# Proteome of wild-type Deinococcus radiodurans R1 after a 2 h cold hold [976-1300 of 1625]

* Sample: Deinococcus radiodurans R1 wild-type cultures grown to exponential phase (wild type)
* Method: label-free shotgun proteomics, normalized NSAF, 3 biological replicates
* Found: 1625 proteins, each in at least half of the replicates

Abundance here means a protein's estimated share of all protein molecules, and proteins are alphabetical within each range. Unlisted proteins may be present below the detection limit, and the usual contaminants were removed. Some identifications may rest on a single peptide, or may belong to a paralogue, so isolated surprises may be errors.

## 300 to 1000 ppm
Gene	Protein id	Protein
DR_0821	Q9RW48	Lipase, putative
DR_0887	Q9RVY4	Uncharacterized protein
DR_1384	Q9RUK2	Transcriptional regulator, TetR family
DR_1675	Q9RTT1	Methyltransferase type 11 domain-containing protein
DR_1950	Q9RT19	Ferredoxin, putative
DR_C0009	Q9RZH5	KAP NTPase domain-containing protein

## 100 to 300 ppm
Gene name	Accession	Protein name
ade	Q9RYP0	Adenine deaminase
aroA	Q9RVD3	3-phosphoshikimate 1-carboxyvinyltransferase
aroB	Q9RW92	3-dehydroquinate synthase
bphP	Q9RZA4	Bacteriophytochrome
carA	Q9RWI4	Carbamoyl phosphate synthase small chain
cobQ	Q9RZU9	Cobyric acid synthase
comB	Q9RUI6	Probable 2-phosphosulfolactate phosphatase
cysH	P56860	Adenosine 5'-phosphosulfate reductase
def	Q9RRQ4	Peptide deformylase
DR_0015	Q9RYD5	Homing endonuclease LAGLIDADG domain-containing protein
DR_0017	Q9RYD3	DUF2089 domain-containing protein
DR_0019	Q9RYD1	Adhesin domain-containing protein
DR_0032	Q9RYB8	2-oxo acid dehydrogenase, E2 component
DR_0049	Q9RYA1	Ribosomal RNA large subunit methyltransferase DR_0049
DR_0076	Q9RY74	Molybdopterin biosynthesis MoeA
DR_0077	Q9RY73	Shikimate 5-dehydrogenase, putative
DR_0088	Q9RY62	Oxidoreductase, short-chain dehydrogenase/reductase family
DR_0104	Q9RY47	Uncharacterized protein
DR_0127	Q9RY25	DNA-binding protein VF530
DR_0130	Q9RY22	Coproporphyrinogen III oxidase, putative
DR_0136	Q9RY16	Arsenate reductase
DR_0153	Q9RY01	Riboflavin biosynthesis protein RibD
DR_0154	Q9RY00	Riboflavin synthase, alpha subunit
DR_0162	Q9RXZ2	Lipoprotein
DR_0169	Q9RXY5	7,8-dihydroneopterin aldolase
DR_0180	Q9RXX5	RNA polymerase sigma-E factor
DR_0197	Q9RXV8	N-acetyltransferase domain-containing protein
DR_0200	Q9RXV6	Transcriptional regulator, Lrp/AsnC family
DR_0202	Q9RXV4	Adenylate kinase
DR_0227	Q9RXS9	Lipoprotein
DR_0240	Q9RXR7	Hydrolase
DR_0248	Q9RXQ9	Polymerase nucleotidyl transferase domain-containing protein
DR_0249	Q9RXQ8	Oxidoreductase, putative
DR_0295	Q9RXL5	Phosphoprotein phosphatase
DR_0332	Q9RXI1	3-octaprenyl-4-hydroxybenzoate carboxy-lyase
DR_0333	Q9RXI0	DUF3885 domain-containing protein
DR_0343	Q9RXH0	Cytochrome c family protein
DR_0344	Q9RXG9	Cytochrome c-type biogenesis protein CcmH
DR_0345	Q9RXG8	Cytochrome c biogenesis protein, thiol:disulfide interchange protein
DR_0354	Q9RXF9	Exodeoxyribonuclease III
DR_0360	Q9RXF3	DUF3006 domain-containing protein
DR_0365	Q9RXE8	Peptide ABC transporter, permease protein
DR_0381	Q9RXD3	Uncharacterized protein
DR_0384	Q9RXD1	DUF4259 domain-containing protein
DR_0406	Q9RXA9	ABC transporter, ATP-binding protein
DR_0409	Q9RXA6	Uncharacterized protein
DR_0412	Q9RXA3	Pyridine nucleotide-disulphide oxidoreductase, class II
DR_0465	Q9RX50	SCP domain-containing protein
DR_0478	Q9RX37	Peptidase-related protein
DR_0482	Q9RX33	B-cell receptor associated protein-related protein
DR_0483	Q9RX32	UPF0225 protein DR_0483
DR_0502	Q9RX13	Alanyl-tRNA synthetase-related protein
DR_0537	Q9RWX8	MotA/TolQ/ExbB proton channel domain-containing protein
DR_0538	Q9RWX7	Tubulin like
DR_0559	Q9RWV6	Fibronectin/fibrinogen-binding protein, putative
DR_0566	Q9RWU9	EVE domain-containing protein
DR_0588	Q9RWS7	ATP-dependent Clp protease, ATP-binding subunit ClpA
DR_0591	Q9RWS4	N-acetyltransferase domain-containing protein
DR_0621	Q9RWP5	MoxR protein
DR_0647	Q9RWL9	Cell division cycle protein 48-related protein
DR_0657	Q9RWK9	Serine esterase, putative
DR_0659	Q9RWK7	FrnE protein
DR_0663	Q9RWK3	Phospholipase D-like domain-containing protein
DR_0681	Q9RWI7	N-acetyltransferase domain-containing protein
DR_0710	Q9RWF8	Mannose-1-phosphate guanyltransferase, putative
DR_0744	Q9RWC5	Sensor histidine kinase
DR_0747	Q9RWC2	Aldose epimerase family protein
DR_0756	Q9RWB3	Gcp-like domain-containing protein
DR_0759	Q9RWB0	Cell division protein ZapE
DR_0760	Q9RWA9	Beta-lactamase-related domain-containing protein
DR_0774	Q9RW95	Probable type IV piliation system protein DR_0774
DR_0791	Q9RW78	Chloride peroxidase, putative
DR_0796	Q9RW73	Acetyltransferase, putative
DR_0824	Q9RW45	Aminodeoxyfutalosine deaminase
DR_0826	Q9RW43	Uncharacterized protein
DR_0836	Q9RW33	NurA domain-containing protein
DR_0837	Q9RW32	Helicase HerA central domain-containing protein
DR_0843	Q9RW26	Transglutaminase-like domain-containing protein
DR_0848	Q9RW21	Lipoprotein, putative
DR_0856	Q9RW13	DNA polymerase III, epsilon subunit, putative
DR_0860	Q9RW09	Sensor histidine kinase
DR_0888	Q9RVY3	Uncharacterized protein DR_0888
DR_0907	Q9RVW4	Cold shock protein, CSD family
DR_0926	Q9RVU6	Sodium extrusion protein NatB
DR_0948	Q9RVS4	Thioredoxin domain-containing protein
DR_0967	Q9RVQ5	VCBS repeat-containing protein
DR_0975	Q9RVP7	MutT/nudix family protein
DR_0986	Q9RVP1	Extracellular solute binding protein, family 5
DR_0991	Q9RVN6	Aminotransferase, class V
DR_0992	Q9RVN5	NADH oxidase
DR_0994	Q9RVN3	Roadblock/LAMTOR2 domain-containing protein
DR_1000	Q9RVM7	2'-5' RNA ligase
DR_1002	Q9RVM5	Globin
DR_1008	Q9RVL9	Riboflavin biosynthesis protein
DR_1012	Q9RVL5	ABC transporter, ATP-binding protein
DR_1022	Q9RVK5	NTP pyrophosphohydrolase MazG-like domain-containing protein
DR_1060	Q9RVG9	AAA+ ATPase domain-containing protein
DR_1062	Q9RVG7	FemA-related protein
DR_1065	Q9RVG4	DinB-like domain-containing protein
DR_1080	Q9RVE9	Glycosyltransferase 2-like domain-containing protein
DR_1082	Y1082_DEIRA	Uncharacterized protein DR_1082
DR_1100	Y1100_DEIRA	UPF0176 protein DR_1100
DR_1126	Q9RVA3	Single-stranded-DNA-specific exonuclease, putative
DR_1130	Q9RV99	Protoporphyrinogen oxidase
DR_1141	Q9RV88	Glycosyl hydrolase, family 13
DR_1156	Q9RV73	Transcriptional regulator
DR_1163	Q9RV67	Twitching motility protein
DR_1166	Q9RV64	Uncharacterized protein
DR_1182	Q9RV48	Phosphinothricin acetyltransferase
DR_1200	Q9RV30	Tetratricopeptide repeat protein
DR_1213	Q9RV17	Serine/threonine protein kinase, putative
DR_1225	Q9RV05	Mannosyltransferase, putative
DR_1231	Q9RUZ9	Uncharacterized protein
DR_1239	Q9RUZ1	MaoC-related protein
DR_1258	Q9RUX2	SNF2/Rad54 helicase-related protein
DR_1268	Q9RUW2	DinB-like domain-containing protein
DR_1302	Q9RUT0	Polyamine-transporting ATPase
DR_1305	Q9RUS7	Spermidine/putrescine ABC transporter, periplasmic spermidine/putrescine-binding protein
DR_1326	Q9RUQ6	Carboxymethylenebutenolidase-related protein
DR_1330	Q9RUQ2	Uncharacterized isomerase DR_1330
DR_1332	Q9RUQ0	Uncharacterized protein
DR_1340	Q9RUP4	SnoaL-like domain-containing protein
DR_1359	Q9RUM5	Outer membrane protein
DR_1363	Q9RUM1	DAGKc domain-containing protein
DR_1368	Y1368_DEIRA	UPF0001 protein DR_1368
DR_1371	Q9RUL3	Uncharacterized protein
DR_1373	Q9RUL1	Metal binding protein, putative
DR_1388	Q9RUJ8	Organic solvent tolerance-like N-terminal domain-containing protein
DR_1402	Q9RUI4	Transcriptional repressor, TetR family
DR_1417	Q9RUG9	Penicillin-binding protein 1B McrB, putative
DR_1425	Q9RUG1	DUF2259 domain-containing protein
DR_1443	Q9RUE4	Phosphohydrolase
DR_1470	Q9RUB9	GerMN domain-containing protein
DR_1478	Q9RUB3	DUF503 domain-containing protein
DR_1485	Q9RUA6	Lipase, putative
DR_1488	Q9RUA3	Membrane-bound protein LytR
DR_1514	Q9RU78	2-phosphoglycerate kinase, putative
DR_1524	Q9RU70	Cephalosporin acylase
DR_1529	Q9RU65	ADP-dependent (S)-NAD(P)H-hydrate dehydratase
DR_1535	Q9RU59	Alpha/beta hydrolase
DR_1555	Q9RU40	N-acetyl-alpha-D-glucosaminyl L-malate synthase BshA
DR_1580	Q9RU16	VOC domain-containing protein
DR_1603	Q9RTZ4	Uncharacterized protein
DR_1613	Q9RTY6	Transcriptional regulator, ArsR family
DR_1622	Q9RTX8	Beta-phosphoglucomutase-related protein
DR_1627	Q9RTX4	Oligoendopeptidase
DR_1634	Q9RTW8	FecR protein domain-containing protein
DR_1641	Q9RTW2	DinB-like domain-containing protein
DR_1646	Q9RTV7	Nitrogen regulator, putative
DR_1665	Q9RTU1	Uncharacterized protein
DR_1681	Q9RTS5	GidA-related protein
DR_1703	Q9RTQ3	Inositol monophosphatase family protein
DR_1712	Q9RTP5	Extracellular solute-binding protein, family 5
DR_1722	Q9RTN5	Putative restriction endonuclease domain-containing protein
DR_1728	Q9RTN2	Putative phosphoenolpyruvate synthase regulatory protein
DR_1747	Q9RTL3	LAO/AO transport system kinase
DR_1755	Q9RTK5	Uncharacterized protein
DR_1776	Q9RTI8	MutT/nudix family protein
DR_1789	Q9RTH5	Pseudouridine synthase
DR_1793	Q9RTH1	DUF2271 domain-containing protein
DR_1804	Q9RTG0	Cupin type-2 domain-containing protein
DR_1817	Q9RTE8	Phospho-2-dehydro-3-deoxyheptonate aldolase
DR_1822	Q9RTE3	Protein-export membrane protein, putative
DR_1823	Q9RTE2	Metallo-beta-lactamase domain-containing protein
DR_1831	Q9RTD4	Uncharacterized protein
DR_1843	Q9RTC2	Peptide ABC transporter, putative
DR_1861	Q9RTA4	Segregation and condensation protein B
DR_1868	Q9RT97	Penicillin-binding protein 2
DR_1883	Q9RT82	MOSC domain-containing protein
DR_1886	Q9RT79	Uncharacterized protein
DR_1895	Q9RT70	Alanine dehydrogenase
DR_1903	Q9RT62	DegV domain-containing protein DR_1903
DR_1917	Q9RT49	N-acetyltransferase domain-containing protein
DR_1920	Q9RT46	Uncharacterized protein
DR_1921	Q9RT45	Exonuclease SbcD, putative
DR_1935	Q9RT33	Transcriptional regulator
DR_1957	Q9RT12	YbjN domain-containing protein
DR_1958	Q9RT11	ADP-ribosylglycohydrolase, putative
DR_1985	Q9RSY4	Beta-lactamase, putative
DR_2003	Q9RSW8	Uncharacterized protein
DR_2009	Q9RSW2	Uncharacterized protein
DR_2017	Q9RSV5	ArgE/DapE/Acy1 family protein
DR_2024	Q9RSU8	DoxX family protein
DR_2034	Q9RST9	Aminoglycoside N3`-acetyltransferase, type IV
DR_2062	Q9RSR2	WD-repeat family protein
DR_2077	Q9RSP7	Uncharacterized protein
DR_2094	Q9RSN0	Rrf2 protein
DR_2130	Q9RSJ4	Protease, putative
DR_2132	Q9RSJ2	UspA domain-containing protein
DR_2136	Q9RSI8	DUF3108 domain-containing protein
DR_2142	Q9RSI2	NfeD-like C-terminal domain-containing protein
DR_2144	Q9RSI0	Histidine phosphatase family protein
DR_2172	Q9RSF2	Uncharacterized protein
DR_2176	Q9RSE8	Hemolysin
DR_2196	Q9RSC9	DUF945 domain-containing protein
DR_2198	Q9RSC7	ABC transporter, ATP-binding protein
DR_2199	Q9RSC6	ATP-dependent DNA helicase RecG-related protein
DR_2214	Q9RSB1	Phosphoribosyltransferase domain-containing protein
DR_2235	Q9RS92	Polymerase/histidinol phosphatase N-terminal domain-containing protein
DR_2239	Q9RS88	Acetylornithine deacetylase, putative
DR_2241	Q9RS86	Ribosomal protein S2-related protein
DR_2257	Q9RS70	Erythromycin esterase, putative
DR_2295	Q9RS32	Cell division protein FtsB
DR_2296	Q9RS31	Glucokinase
DR_2303	Q9RS24	Chloramphenicol acetyltransferase
DR_2321	Q9RS06	Putative esterase DR_2321
DR_2327	Q9RS02	Response regulator
DR_2341	Q9RRZ1	BirA bifunctional protein
DR_2347	Q9RRY5	Roadblock/LAMTOR2 domain-containing protein
DR_2408	Q9RRS7	CobW protein, putative
DR_2412	Q9RRS3	Glycosyl hydrolase-like 10 domain-containing protein
DR_2432	Q9RRQ6	N-acetyltransferase domain-containing protein
DR_2438	Q9RRQ0	Endonuclease III
DR_2481	Q9RRK8	DUF6194 domain-containing protein
DR_2482	Q9RRK7	RNA polymerase sigma-70 region 4 domain-containing protein
DR_2503	Q9RRI7	Prolyl endopeptidase
DR_2521	Q9RRH0	PDZ domain-containing protein
DR_2533	Q9RRF9	Uncharacterized protein
DR_2534	Q9RRF8	UPF0157 protein DR_2534
DR_2551	Q9RRE1	EF-hand domain-containing protein
DR_2565	Q9RRC7	Iron-sulfur binding reductase, putative
DR_2566	Q9RRC6	DUF2726 domain-containing protein
DR_2570	Q9RRC2	DUF177 domain-containing protein
DR_2590	Q9RRA4	Iron ABC transporter, ATP-binding protein
DR_2599	Q9RR95	DUF4403 family protein
DR_2612	Q9RR84	DedA family protein
DR_2624	Q9RR73	DUF3105 domain-containing protein
DR_A0011	Q9RZD8	Uroporphyrin-III C-methyltransferase/uroporphyrinogen-III synthase
DR_A0028	Q9RZC6	DUF4274 domain-containing protein
DR_A0031	Q9RZC3	Glucose-1-phosphate thymidylyltransferase, putative
DR_A0037	Q9RZB7	Glycosyltransferase
DR_A0048	Q9RZA6	Mannose-6-phosphate isomerase, putative
DR_A0051	Q9RZA3	Heme oxygenase
DR_A0057	Q9RZ97	TerF-related protein
DR_A0059	Q9RZ95	Transcription regulator PadR N-terminal domain-containing protein
DR_A0067	Q9RZ87	CoA transferase, subunit B
DR_A0073	Q9RZ81	Cation-transporting P-type ATPase
DR_A0074	Q9RZ80	HTH cro/C1-type domain-containing protein
DR_A0125	Q9RZ28	SWIM-type domain-containing protein
DR_A0154	Q9RYZ9	Glucosamine--fructose-6-phosphate aminotransferase-related protein
DR_A0169	Q9RYY4	Molybdenum ABC transporter, periplasmic molybdate-binding protein, putative
DR_A0179	Q9RYX5	Xanthine dehydrogenase accessory protein XdhC
DR_A0191	Q9RYW5	ATPase BadF/BadG/BcrA/BcrD type domain-containing protein
DR_A0196	Q9RYW0	Acyl-CoA dehydrogenase, putative
DR_A0266	Q9RYP4	AAA+ ATPase domain-containing protein
DR_A0276	Q9RYN4	Malate oxidoreductase
DR_A0291	Q9RYM1	Hydroxypyruvate/pyruvate aldolase
DR_A0300	Q9RYL2	YtkA-like domain-containing protein
DR_A0342	Q9RYH1	GGDEF family protein
DR_B0001	Q9RZV9	Chromosome partitioning ATPase, putative, ParA family
DR_B0017	Q9RZU4	Iron-chelator utilization protein, putative
DR_B0027	Q9RZT6	TorS-related protein
DR_B0028	Q9RZT5	Sensor histidine kinase/response regulator
DR_B0066	Q9RZQ4	Microcin J25-processing protein McjB C-terminal domain-containing protein
DR_B0070	Q9RZQ0	HPr kinase/phosphorylase C-terminal domain-containing protein
DR_B0080	Q9RZP2	3-alpha-hydroxysteroid dehydrogenase, putative
DR_B0098	Q9RZM5	HD domain-containing protein
DR_B0100	Q9RZM3	RNA ligase domain-containing protein
DR_B0124	Q9RZK3	Iron-chelator utilization protein, putative
DR_B0129	Q9RZJ8	Hemolysin, putative
DR_B0143	Q9RZI5	McrB-related protein
DR_B0145	Q9RZI3	Plasmid replication initiator protein
DR_C0002	Q9RZI1	Phosphoenolpyruvate synthase-related protein
DR_C0003	Q9RZI0	Phosphoenolpyruvate synthase-related protein
DR_C0008	Q9RZH6	Uncharacterized protein
DR_C0025	Q9RZG2	Chromosome partitioning protein, putative, ParA family
DR_C0037	Q9RZF3	Nodulation protein-related protein
DR_C0038	Q9RZF2	Metalloprotease TldD/E C-terminal domain-containing protein
dxs	Q9RUB5	1-deoxy-D-xylulose-5-phosphate synthase
folD	Q9RW02	Bifunctional protein FolD
gatB	Q9RRD7	Aspartyl/glutamyl-tRNA(Asn/Gln) amidotransferase subunit B
glgB	Q9RTB7	1,4-alpha-glucan branching enzyme GlgB
glgC	Q9RTR7	Glucose-1-phosphate adenylyltransferase
greA	Q9RV68	Transcription elongation factor GreA
hisH	Q9RX89	Imidazole glycerol phosphate synthase subunit HisH
hisK	Q9RX45	Probable histidinol-phosphatase
hmuV	Q9RZU5	Hemin import ATP-binding protein HmuV
irrE	Q9RXY7	Radiation response metalloprotease IrrE
ispD	Q9RR90	2-C-methyl-D-erythritol 4-phosphate cytidylyltransferase
ispH	Q9RSG0	4-hydroxy-3-methylbut-2-enyl diphosphate reductase
kynU	Q9RYH5	Kynureninase
lysA	Q9RTK2	Diaminopimelate decarboxylase
mfd	Q9RU62	Transcription-repair-coupling factor
miaA	Q9RTR6	tRNA dimethylallyltransferase
mqnD	Q9RVL6	1,4-dihydroxy-6-naphtoate synthase
mraZ	Q9RTA0	Transcriptional regulator MraZ
murB	Q9RWN8	UDP-N-acetylenolpyruvoylglucosamine reductase
murG	Q9RWP0	UDP-N-acetylglucosamine--N-acetylmuramyl-(pentapeptide) pyrophosphoryl-undecaprenol N-acetylglucosamine transferase
nrdI	Q9RZL8	Protein NrdI
nusB	Q9RSQ7	Transcription antitermination protein NusB
panB	Q9RR81	3-methyl-2-oxobutanoate hydroxymethyltransferase
parB2	Q9RZE7	Probable chromosome 2-partitioning protein ParB
pfkA	Q9RWN1	ATP-dependent 6-phosphofructokinase
pprA	O32504	DNA repair protein PprA
purC	Q9RXT0	Phosphoribosylaminoimidazole-succinocarboxamide synthase
purK	Q9RYC6	N5-carboxyaminoimidazole ribonucleotide synthase
purS	Q9RXT2	Phosphoribosylformylglycinamidine synthase subunit PurS
purU	Q9RWT1	Formyltetrahydrofolate deformylase
pyrB	Q9RVC0	Aspartate carbamoyltransferase catalytic subunit
pyrR	Q9RVB9	Bifunctional protein PyrR
radA	Q9RVC4	DNA repair protein RadA
recD2	RECDL_DEIRA	ATP-dependent RecD-like DNA helicase
ribBA	Q9RXZ9	Riboflavin biosynthesis protein RibBA
rimM	Q9RSW1	Ribosome maturation factor RimM
rny	Q9RRM6	Ribonuclease Y
rnz	Q9RXP0	Ribonuclease Z
rplL	Q9RST0	Large ribosomal subunit protein bL12
ruvC	Q9RX75	Crossover junction endodeoxyribonuclease RuvC
surE	Q9RRT8	5'-nucleotidase SurE
tdk	Q9RSY5	Thymidine kinase
thyA	Q9RR67	Thymidylate synthase
tnpA	Q7DF83	ISDra2 transposase TnpA
trmB	Q9RTS6	tRNA (guanine-N(7)-)-methyltransferase
trmD	Q9RSW0	tRNA (guanine-N(1)-)-methyltransferase
trpB	Q9RVT1	Tryptophan synthase beta chain
ubiX	Q9RR91	Flavin prenyltransferase UbiX
uppS	Q9RRP1	Isoprenyl transferase
uvrC	Q9RUN0	UvrABC system protein C
yqgF	Q9RRI2	Ribonuclease YqgF